**F7F23.11, GrpE protein homolog in Arabidopsis thaliana**

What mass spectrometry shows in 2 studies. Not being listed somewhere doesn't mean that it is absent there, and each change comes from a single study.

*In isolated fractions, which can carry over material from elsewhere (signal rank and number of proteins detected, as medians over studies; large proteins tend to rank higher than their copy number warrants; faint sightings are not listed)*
- cell suspension culture, soluble fraction | no. 1500 of 6000 (1 study)

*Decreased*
- 6-day-old Arabidopsis thaliana Col-0 seedlings; lincomycin vs untreated, in Col-0: 3.4x (n=3)
- 6-day-old Arabidopsis thaliana gun1-102 mutant seedlings; lincomycin vs untreated, in gun1-102 mutant: 3.1x (n=3)